Gallus gallus NUP98 Nuclear pore complex protein Nup98-Nup96 [A0A1D5PBD8]

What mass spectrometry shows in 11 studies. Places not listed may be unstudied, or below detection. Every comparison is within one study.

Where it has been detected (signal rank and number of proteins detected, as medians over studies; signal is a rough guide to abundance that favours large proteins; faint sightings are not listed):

• bursa of Fabricius (Gallus gallus with Reticuloendotheliosis virus); rank 410 of 5600 (1 study)
• DT40 cells; rank 720 of 5100 (2 studies, 710 to 720)
• chondrogenic micromass culture; rank 1500 of 5900 (1 study)
• midbrain; rank 1600 of 5800 (1 study)
• embryonic fibroblasts; rank 1000 of 2300 (1 study)
• liver; rank 1700 of 5300 (1 study)
• brain; rank 2300 of 6300 (1 study)

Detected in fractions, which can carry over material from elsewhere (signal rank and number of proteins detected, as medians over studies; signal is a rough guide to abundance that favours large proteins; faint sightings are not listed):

• cultured cells, chromosome scaffold; rank 74 of 300 (1 study)
• DT40 cells, chromatin; rank 370 of 4200 (1 study)

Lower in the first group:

• day 6 vs day 1 of chondrogenic culture — chondrogenic micromass cultures from chicken embryonic limb bud chondroprogenitor cells — 1.6x (n=3)

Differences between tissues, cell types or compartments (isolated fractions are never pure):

• migrasomes (collagen) vs cell body — Gallus gallus embryo cells — 2.5x lower (n=3)
• migrasomes (trypsin) vs cell body — Gallus gallus embryo cells — 2.5x lower (n=2)

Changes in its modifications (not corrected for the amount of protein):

• S868 phosphorylation (A0A1D5PBD8): 4 h incubation at 37.8 °C vs diapause — chicken embryos (blastoderm) — 1.3x higher (n=3)